**HNRNPDL, Heterogeneous nuclear ribonucleoprotein D-like in Homo sapiens (entries 1 to 286 of 1147)**

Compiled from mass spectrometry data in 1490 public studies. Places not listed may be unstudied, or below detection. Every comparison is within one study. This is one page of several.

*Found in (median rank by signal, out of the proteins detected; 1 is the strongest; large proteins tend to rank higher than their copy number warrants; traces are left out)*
- Flp-In 293 cells	#61 of 7700 (1 study)
- LP-1 cells	#68 of 8100 (1 study)
- OPM-2 cells	#77 of 8100 (1 study)
- neural progenitor cells	#65 of 5700 (5 studies, 26 to 310)
- HEK293 Flp-In cells	#89 of 8400 (1 study)
- Merkel cell carcinoma xenograft tumor (Homo sapiens with Mus musculus)	#100 of 11000 (1 study)
- HMC3 cells	#92 of 8100 (2 studies, 78 to 110)
- iPSC-derived midbrain progenitor cells	#89 of 6700 (1 study)
- N/TERT-1 keratinocytes	#91 of 6900 (1 study)
- OCI cells	#65 of 2900 (1 study)
- kidney organoids	#84 of 3800 (2 studies, 72 to 96)
- TIG-3 cells	#110 of 6700 (1 study)
- B cells	#76 of 2900 (3 studies, 45 to 1000)
- intrahepatic cholangiocarcinoma cell lines	#73 of 2700 (1 study)
- BeWo b30 cells	#95 of 4000 (1 study)
- SEM cells	#140 of 8100 (1 study)
- CHME3 cells	#99 of 3800 (1 study)
- OVCAR-3 cells	#140 of 7300 (3 studies, 110 to 210)
- NT2 cells	#130 of 6100 (2 studies, 120 to 140)
- OV231 cells	#140 of 7200 (1 study)
- colon cancer cells	#130 of 6100 (1 study)
- hESC-derived organoids	#140 of 7200 (1 study)
- BE(2)-C cells	#130 of 5400 (2 studies, 99 to 160)
- A375R cells	#130 of 5600 (1 study)
- low-grade serous ovarian carcinoma cell lines	#130 of 5500 (1 study)
- NB1 cells	#160 of 8300 (2 studies, 72 to 260)
- frontal lobe	#98 of 3000 (1 study)
- QBI-293 cells	#150 of 7000 (1 study)
- IGROV1 cells	#130 of 5200 (1 study)
- mammary epithelial and breast cancer cell lines	#130 of 4300 (1 study)
- ES-2 cells	#140 of 4800 (1 study)
- trophectoderm-like cells	#180 of 8600 (1 study)
- RC-K8 cells	#180 of 7800 (1 study)
- HEK293T cells (Homo sapiens with Human immunodeficiency virus 2)	#57 of 820 (1 study)
- EA.hy926 cells	#180 of 7900 (2 studies, 120 to 230)
- hematopoietic stem cells	#120 of 3500 (1 study)
- B-ALL cells	#92 of 1800 (1 study)
- fibroblasts (Homo sapiens with human cytomegalovirus)	#180 of 6600 (1 study)
- NBL-S cells	#140 of 3900 (1 study)
- NIH:OVCAR-3 cells	#160 of 4900 (1 study)
- HD-MB03 cells	#150 of 4300 (2 studies, 62 to 240)
- HSC-6 cells	#130 of 3200 (1 study)
- D283 Med cells	#230 of 9600 (1 study)
- SiHa cells (Homo sapiens with Human papillomavirus type 16)	#140 of 3900 (1 study)
- neurons	#180 of 5800 (1 study)
- mobilized peripheral blood CD34+ cells	#210 of 8300 (1 study)
- tonsil	#140 of 3600 (2 studies, 110 to 170)
- 293T cells (Homo sapiens with Severe acute respiratory syndrome coronavirus 2)	#200 of 7600 (1 study)
- LUHMES cells	#160 of 4700 (2 studies, 89 to 240)
- CHLA-266 cells	#120 of 2700 (1 study)
- PeTa cells	#140 of 3700 (1 study)
- LGG275 astrocytoma cells	#180 of 5300 (1 study)
- iPSC-derived endothelial cells	#200 of 6700 (1 study)
- Burkitt lymphoma tumor	#170 of 4900 (1 study)
- pluripotent stem cells	#180 of 5600 (1 study)
- iPSC-derived dopaminergic neurons	#230 of 8800 (1 study)
- PEO1 cells	#190 of 6300 (1 study)
- SK-MEL-147 cells	#220 of 8000 (1 study)
- EBC-1 cells	#180 of 5000 (2 studies, 110 to 240)
- double-positive cells	#190 of 5800 (1 study)
- RD cells	#220 of 7700 (2 studies, 160 to 290)
- HEK293T cells (Homo sapiens with Human immunodeficiency virus 1)	#72 of 800 (1 study)
- SF188 cells	#140 of 2800 (1 study)
- medulloblastoma tumor	#240 of 8300 (1 study)
- astrocytes (Homo sapiens with Human immunodeficiency virus 1 with Severe acute respiratory syndrome coronavirus 2)	#200 of 5600 (1 study)
- Ewing sarcoma xenograft tumors (Homo sapiens with Mus musculus)	#200 of 5600 (1 study)
- MKL-1 cells (Homo sapiens with Merkel cell polyomavirus)	#170 of 3900 (1 study)
- proximal tubular epithelial cells	#210 of 6400 (1 study)
- Panc 10.05 cells	#200 of 5500 (1 study)
- brain organoids (Homo sapiens with Oropouche virus)	#200 of 5200 (1 study)
- mammary xenograft tumor (Homo sapiens with Mus musculus)	#250 of 8100 (1 study)
- BLM cells	#240 of 7700 (1 study)
- SW1990 cells	#230 of 7000 (1 study)
- glioma stem cells	#230 of 7000 (3 studies, 190 to 510)
- neural stem cells	#250 of 8400 (2 studies, 140 to 360)
- A2780 cells	#220 of 6100 (4 studies, 42 to 300)
- SH-SY5Y cells	#240 of 7100 (16 studies, middle half 160 to 480)
- gastric tumor tissue immune cells	#120 of 1600 (1 study)
- T-ALL cells	#200 of 4800 (2 studies, 98 to 300)
- leukemic stem/progenitor cells	#250 of 7800 (1 study)
- medulloblastoma	#250 of 7700 (2 studies, 230 to 280)
- iPSC-derived cardiomyocyte differentiation culture	#190 of 4400 (1 study)
- MD55A3 cells	#260 of 7700 (1 study)
- RPMI-8226 cells	#200 of 4900 (3 studies, 200 to 400)
- NLF cells	#180 of 3600 (1 study)
- HGEK-16 gingival keratinocytes (Homo sapiens with Aggregatibacter aphrophilus with Aggregatibacter actinomycetemcomitans)	#180 of 3300 (1 study)
- HK-2 cells (Homo sapiens with Severe acute respiratory syndrome coronavirus 2)	#200 of 4300 (1 study)
- RH36 cells	#200 of 4300 (1 study)
- HCT-15 cells	#240 of 5900 (2 studies, 79 to 390)
- endometrium	#200 of 4000 (1 study)
- KYSE-270 cells	#280 of 8300 (1 study)
- HFFF-TERT fibroblasts (Homo sapiens with human cytomegalovirus)	#240 of 5800 (1 study)
- SCC-25 cells	#180 of 3300 (1 study)
- HGEK-16 gingival keratinocytes	#180 of 3100 (1 study)
- tumor	#250 of 6200 (1 study)
- IMR-32 cells	#180 of 3200 (1 study)
- KG-1a cells	#250 of 6000 (1 study)
- HAP1 cells	#270 of 7000 (12 studies, middle half 210 to 380)
- A549-ACE2 cells (Homo sapiens with Severe acute respiratory syndrome-related coronavirus)	#240 of 5700 (1 study)
- neural retina	#93 of 810 (1 study)
- tumor pericytes	#250 of 5600 (1 study)
- Huh7 cells (Homo sapiens with Severe acute respiratory syndrome coronavirus 2)	#250 of 5900 (2 studies, 160 to 350)
- SK-BR-3 cells	#250 of 5600 (3 studies, 93 to 620)
- prostate cancer organoids	#280 of 7100 (1 study)
- T-REx-293 cells	#280 of 7100 (2 studies, 190 to 370)
- ovary	#200 of 3600 (2 studies, 110 to 290)
- SK-N-SH cells (Homo sapiens with Severe acute respiratory syndrome coronavirus 2)	#230 of 4600 (1 study)
- MelJuSo cells	#240 of 5000 (2 studies, 210 to 270)
- K562 cells	#260 of 5900 (23 studies, middle half 170 to 430)
- astrocytes (Homo sapiens with Severe acute respiratory syndrome coronavirus 2)	#260 of 5600 (1 study)
- adipose-derived stem cells	#190 of 3100 (1 study)
- cardiac organoids	#250 of 5200 (2 studies, 180 to 320)
- HGEK-16 gingival keratinocytes (Homo sapiens with Aggregatibacter aphrophilus)	#200 of 3300 (1 study)
- diffuse intrinsic pontine glioma cells	#180 of 2600 (1 study)
- cholangiocytes	#310 of 7500 (1 study)
- TT cells	#320 of 8100 (1 study)
- hCMEC/D3 cells	#270 of 5500 (2 studies, 230 to 310)
- HEK293T cells	#260 of 4900 (49 studies, middle half 160 to 430)
- Huh7 cells	#300 of 6500 (14 studies, middle half 140 to 560)
- AML cells	#280 of 5800 (4 studies, 97 to 600)
- HGEK-16 gingival keratinocytes (Homo sapiens with Aggregatibacter actinomycetemcomitans)	#210 of 3300 (1 study)
- OCI-AML3 cells	#270 of 5100 (2 studies, 190 to 340)
- embryoid bodies	#320 of 7200 (1 study)
- brain endothelial cells	#350 of 8500 (1 study)
- iPSC-derived neurons	#320 of 6800 (6 studies, 97 to 510)
- pluripotent stem cell-derived neurons	#250 of 4100 (1 study)
- MM6 cells	#300 of 5900 (1 study)
- CD34+ hematopoietic stem/progenitor cells	#330 of 7000 (1 study)
- lentoid bodies	#370 of 8700 (1 study)
- iPSC-derived neural cells	#360 of 8300 (1 study)
- cerebral organoids	#290 of 5400 (9 studies, middle half 280 to 410)
- Hs 578T cells	#300 of 5600 (2 studies, 290 to 310)
- cortical plate	#200 of 2600 (1 study)
- OMM2.5 cells	#230 of 3400 (1 study)
- NCI-H660 cells	#390 of 9500 (1 study)
- pancreatic neuroendocrine neoplasm	#340 of 7000 (1 study)
- brain microvascular endothelial cells	#280 of 4900 (5 studies, 260 to 840)
- pericytes (Homo sapiens with Human immunodeficiency virus 1 with Severe acute respiratory syndrome coronavirus 2)	#330 of 6500 (1 study)
- iPSC-derived cardioids	#270 of 4600 (1 study)
- induced neurons	#310 of 5900 (5 studies, 220 to 980)
- KURAMOCHI cells	#290 of 5100 (1 study)
- iPSC-derived cardiac cells	#340 of 6800 (1 study)
- cortical neurons	#190 of 2200 (1 study)
- AMO-1 cells	#260 of 3900 (2 studies, 200 to 310)
- 293T cells	#300 of 5400 (2 studies, 200 to 400)
- BT12 cells	#200 of 2400 (1 study)
- craniopharyngioma	#250 of 3600 (1 study)
- H9 embryonic stem cells	#280 of 4600 (1 study)
- bronchoalveolar lavage fluid (Homo sapiens with Severe acute respiratory syndrome coronavirus 2)	#110 of 720 (1 study)
- kidney endothelial cells	#390 of 8500 (1 study)
- fibroblasts (Homo sapiens with Human betaherpesvirus 5)	#350 of 6900 (1 study)
- HEL92.1.7 cells	#320 of 5800 (1 study)
- lung endothelial cells	#390 of 8500 (1 study)
- A549 cells (Homo sapiens with Influenza A virus)	#360 of 7100 (4 studies, 250 to 560)
- chorionic villus	#110 of 680 (1 study)
- AC16 cells (Homo sapiens with Severe acute respiratory syndrome coronavirus 2)	#290 of 4400 (1 study)
- pericytes (Homo sapiens with Severe acute respiratory syndrome coronavirus 2)	#350 of 6500 (1 study)
- KGN cells	#280 of 4100 (3 studies, 230 to 570)
- HMy2.C1R cells	#380 of 7700 (1 study)
- H441 cells	#380 of 7600 (3 studies, 170 to 750)
- differentiated neurons	#250 of 3200 (1 study)
- OV81.2 cells	#380 of 7200 (1 study)
- stem cell-derived islets	#300 of 4700 (1 study)
- pancreatic duct-like organoids	#320 of 5200 (2 studies, 270 to 370)
- astrocytes	#280 of 4000 (3 studies, 210 to 390)
- HEL cells	#330 of 5500 (1 study)
- choroid plexus organoids	#360 of 6300 (1 study)
- HPB-ALL cells	#260 of 3200 (1 study)
- embryonic stem cells	#380 of 7100 (6 studies, 250 to 4100)
- CD4+ T cells	#320 of 5200 (4 studies, 230 to 810)
- U937 cells	#340 of 5800 (5 studies, 210 to 550)
- ERα-CALUX cells	#310 of 4700 (1 study)
- skeletal muscle organoids	#140 of 920 (1 study)
- MEG-01 cells	#390 of 7300 (2 studies, 340 to 440)
- HBLAK cells	#230 of 2400 (1 study)
- OCI-AML2 cells	#360 of 6100 (1 study)
- prostate cancer cells	#310 of 4500 (4 studies, 170 to 610)
- Jurkat cells	#320 of 4800 (18 studies, middle half 210 to 460)
- ReN-derived astrocytes	#220 of 2300 (1 study)
- lung adenocarcinoma cells	#350 of 5600 (3 studies, 340 to 1300)
- Mono-Mac-6 cells	#360 of 6000 (1 study)
- iPSC-derived skeletal muscle cells	#160 of 1200 (1 study)
- HEK293 cells	#340 of 5300 (54 studies, middle half 210 to 520)
- iPSC-derived astrocytes (Homo sapiens with JC polyomavirus)	#410 of 7600 (1 study)
- endothelial colony forming cells	#430 of 8300 (1 study)
- DU145 cells	#370 of 6200 (2 studies, 330 to 410)
- HSMM-C3 cells	#310 of 4100 (1 study)
- gastric tumor tissue	#180 of 1500 (1 study)
- MOLT-4 cells	#360 of 5600 (2 studies, 330 to 390)
- retina	#310 of 4100 (2 studies, 190 to 430)
- ABC-1 cells	#280 of 3300 (1 study)
- iPSC-derived cortical neurons	#360 of 5500 (2 studies, 83 to 630)
- PEER cells	#280 of 3400 (1 study)
- CD4+CCR6+ T cells	#350 of 5000 (1 study)
- KG-1 cells	#380 of 6000 (1 study)
- LPS141 cells	#400 of 6600 (1 study)
- RKO cells	#360 of 5200 (9 studies, middle half 170 to 390)
- JHOC-5 cells	#410 of 6900 (2 studies, 310 to 520)
- hTERT RPE-1 cells	#420 of 7100 (3 studies, 260 to 1000)
- liver endothelial cells	#460 of 8400 (1 study)
- OMM2.3 cells	#290 of 3300 (1 study)
- BT-474 cells	#380 of 5800 (4 studies, 150 to 1000)
- colon organoids	#350 of 4800 (2 studies, 250 to 450)
- gastric cancer cell lines	#440 of 7500 (1 study)
- dermal microvascular endothelial cells	#420 of 6700 (2 studies, 280 to 560)
- SUM159PT cells	#380 of 5600 (6 studies, 270 to 760)
- HLE-B3 cells	#350 of 4600 (1 study)
- CCRF-CEM cells	#310 of 3600 (1 study)
- A375 cells	#380 of 5600 (16 studies, middle half 180 to 750)
- peripheral blood leukemia cells	#380 of 5600 (3 studies, 350 to 540)
- SIG-M5 cells	#390 of 5800 (1 study)
- T47D cells	#340 of 4300 (8 studies, middle half 210 to 520)
- epidermis of skin equivalent	#310 of 3700 (1 study)
- HSB-2 cells	#300 of 3300 (1 study)
- imBMEP-A cells	#310 of 3500 (1 study)
- HFFF-TERT fibroblasts (Homo sapiens with Human betaherpesvirus 5)	#440 of 7000 (2 studies, 350 to 520)
- COR-L24 cells	#480 of 8500 (1 study)
- ME-1 cells	#400 of 5800 (1 study)
- HT-29 cells	#440 of 7100 (6 studies, 190 to 720)
- Calu-3 cells	#450 of 7400 (2 studies, 390 to 520)
- THP-1 cells	#360 of 4600 (18 studies, middle half 150 to 500)
- cultured cancer cells	#480 of 8300 (1 study)
- AC16 cells	#430 of 6500 (2 studies, 150 to 710)
- Huh7 xenograft tumor (Homo sapiens with Mus musculus)	#350 of 4400 (1 study)
- EOL-1 cells	#410 of 5900 (1 study)
- A549 cells	#420 of 6200 (30 studies, middle half 330 to 590)
- RS4;11 cells	#410 of 5800 (1 study)
- ML-2 cells	#410 of 5800 (1 study)
- anus	#270 of 2600 (1 study)
- cardiac endothelial cells	#490 of 8400 (1 study)
- U2OS cells	#370 of 4800 (20 studies, middle half 220 to 670)
- lymphoma cell lines	#520 of 9100 (1 study)
- bone marrow mesenchymal progenitor cells	#320 of 3500 (1 study)
- SK-MEL-2 cells	#440 of 6600 (1 study)
- HepG2 cells	#420 of 6000 (20 studies, middle half 280 to 540)
- SNU-C5 cells (Homo sapiens with Escherichia coli)	#520 of 9100 (1 study)
- HUVEC-CS cells	#420 of 5900 (1 study)
- LOUCY cells	#330 of 3600 (1 study)
- GAMG cells	#450 of 7000 (2 studies, 320 to 590)
- peripheral blood AML blasts	#400 of 5500 (1 study)
- ALL-SIL cells	#310 of 3300 (1 study)
- SKM-1 cells	#420 of 6000 (1 study)
- OVSAHO cells	#380 of 5000 (1 study)
- testis	#340 of 3900 (2 studies, 330 to 350)
- WaGa cells (Homo sapiens with Merkel cell polyomavirus)	#350 of 4200 (1 study)
- OCI-AML5 cells	#420 of 5900 (1 study)
- SD-1 cells	#410 of 5700 (1 study)
- right atrial appendage	#340 of 3900 (1 study)
- SET-2 cells	#420 of 5900 (1 study)
- iPSC-derived podocytes	#320 of 3400 (1 study)
- kidney tubular epithelial cells	#530 of 9200 (1 study)
- P12-ICHIKAWA cells	#320 of 3300 (1 study)
- iPSC-derived cardiomyocytes	#380 of 4600 (8 studies, middle half 200 to 560)
- THP-1 macrophages	#320 of 3200 (11 studies, middle half 220 to 480)
- DAOY cells	#430 of 5900 (2 studies, 400 to 460)
- CuFi-5 cells	#340 of 3700 (1 study)
- LNCaP AI cells	#460 of 6700 (1 study)
- 1321N1 cells	#590 of 11000 (1 study)
- CD8+ CAR-T cells	#450 of 6400 (1 study)
- induced pluripotent stem cells	#470 of 7000 (20 studies, middle half 240 to 670)
- SNU-C5 cells	#500 of 8000 (1 study)
- granulosa cells	#360 of 4000 (4 studies, 220 to 500)
- Ishikawa cells	#420 of 5400 (2 studies, 280 to 550)
- MM.1S cells	#430 of 5600 (8 studies, middle half 360 to 680)
- Panc-1 cells	#420 of 5300 (9 studies, middle half 220 to 540)
- differentiated SH-SY5Y cells	#210 of 1300 (1 study)
- CD34+ bone marrow cells	#370 of 4100 (1 study)
- SK-N-BE(2)-C cells	#400 of 4700 (1 study)
- iPSC-derived neuronal cells	#510 of 7600 (1 study)
- THP-1 macrophages (Homo sapiens with Vaccinia virus)	#490 of 7200 (1 study)
- H1299 cells	#500 of 7300 (3 studies, 280 to 910)
- liver metastasis	#490 of 7000 (1 study)
- BxPC-3 cells	#340 of 3300 (3 studies, 340 to 570)
- hippocampal graft (Homo sapiens with Mus musculus)	#510 of 7600 (1 study)
- A1847 cells	#390 of 4400 (1 study)
- BT40 cells	#400 of 4600 (1 study)
- KARPAS-45 cells	#340 of 3400 (1 study)
- naive B cells	#340 of 3300 (2 studies, 100 to 580)
- MFM223 and MDA-MB-231 cells	#490 of 6900 (1 study)
- HFFF-TERT fibroblasts (Homo sapiens with Vaccinia virus)	#500 of 6900 (2 studies, 340 to 660)
- A549-ACE2 cells (Homo sapiens with Severe acute respiratory syndrome coronavirus 2)	#450 of 5700 (3 studies, 230 to 1200)
- 1BR3-hTERT cells	#510 of 7400 (1 study)
- LN-229 cells	#320 of 2900 (1 study)
- SU.86.86 cells	#530 of 7900 (1 study)
- MOLT-16 cells	#350 of 3400 (1 study)
- DLD-1 cells	#370 of 3800 (9 studies, middle half 210 to 480)